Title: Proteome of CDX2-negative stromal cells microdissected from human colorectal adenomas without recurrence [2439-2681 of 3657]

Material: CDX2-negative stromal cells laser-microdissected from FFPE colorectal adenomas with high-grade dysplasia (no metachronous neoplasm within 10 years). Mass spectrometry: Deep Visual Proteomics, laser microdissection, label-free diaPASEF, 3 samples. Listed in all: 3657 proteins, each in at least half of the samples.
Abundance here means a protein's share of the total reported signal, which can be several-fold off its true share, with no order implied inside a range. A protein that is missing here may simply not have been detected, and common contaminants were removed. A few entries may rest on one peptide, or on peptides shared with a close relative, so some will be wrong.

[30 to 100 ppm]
ABCB4; ABCC3; ACAA1; ACSM4; ACSS2; ACTR1B; ADGRE5; AGO2; AP1M2; APOH; ARHGAP17; ARHGEF2; ARL3; ASNS; ATG3; ATG7; ATP6V1D.
BDH2; BNIP1; BOP1; BPGM; CAB39; CAMKK2; CC2D1A; CCL24; CD14; CD3D; CD5; CEACAM6; CFI; CHLSN; CLIC2; CLINT1; CLIP1.
CNIH4; COA3; COG5; COPS3; COPS5; COPS7A; COPZ1; CPQ; CPSF2; CTSH; CUL3; CXorf38; CYGB; DDX47; DHX30; DIAPH2; DNAJC13.
DNAJC19; DNAJC9; DSC2; DUSP23; EBP; ECHDC1; EIF1AY; EIF2A; EMILIN2; EPB41L3; EPN1; EPS15; ERG28; EXOSC2; EXOSC6; FAM162A; FAM3D.
FHL3; FRMD8; FYCO1; G3BP2; GALNT7; GATM; GCLC; GGT1; GIGYF2; GIT1; GLTP; GOLGA2; GOLGA3; GPX3; GTF2B; HCK; HELB.
HEPH; HGH1; HID1; HIP1R; HMOX2; HRG; HSD17B11; HSF1; HTRA2; HTRA3; HTT; ICAM1; IDUA; IGKV1D-13; IGKV1D-33; IL18; IPO9.
ITLN1; IWS1; KIF5C; KPNA3; KYAT3; LAMA3; LDAH; LSR; M0R2C6 (serine--tRNA ligase); MAD2L1; MAN1A1; MAP1S; MAPK8IP3; MAPRE2; MBOAT7; MESD; MIA3.
MMAB; MMUT; MRE11; MRPL10; MRPL11; MRPL13; MRPL15; MRPL27; MRPL39; MRPL43; MRPS34; MRTO4; MYH10; NAA25; NAA50; NAT10; NDRG3.
NDUFA3; NDUFAF3; NELFE; NES; NHP2; NIBAN1; NUP153; NUP214; OLFM4; PAF1; PATL1; PBDC1; PDCD6; PDLIM5; PECAM1; PFKM; PGGT1B.
PIGS; PIN4; PKN1; PLEK; PLEKHA6; PPID; PPM1A; PPME1; PPOX; PPP6R3; PRPF40A; PSAT1; PSPH; PTER; PTK2; PTK2B; PTPA.
PTPN23; PYCR2; QPCTL; QTRT1; RAB21; RABGAP1L; RAD23A; RBM22; RBM25; RBP4; REPS2; RFTN1; RNASEH2C; RPL3; RPL32; RPRD2; RPS27L.
RRAGA; RUFY1; SAFB2; SCAMP2; SCP2; SCRN2; SCYL1; SEC63; SEL1L; SEPTIN6; SEPTIN8; SHMT1; SHPK; SIRPA; SIRT5; SLC12A7; SLC27A3.
SLC35B2; SLMAP; SLTM; SMAP2; SMARCA4; SMURF1; SNX18; SP100; SPINT1; SPNS1; SPOUT1; SPTBN1; SREK1; SSH3; STAT2; STAU1; STK10.
STK24; STRN; SURF1; SYK; TARS2; TBC1D2B; TCIRG1; TERF2IP; TICAM2; TJP2; TMEM123; TMEM238; TMUB1; TPMT; TRIOBP; TSFM; TUBB4A.
TXNRD2; U2SURP; UBA7; UBL4A; YIPF4.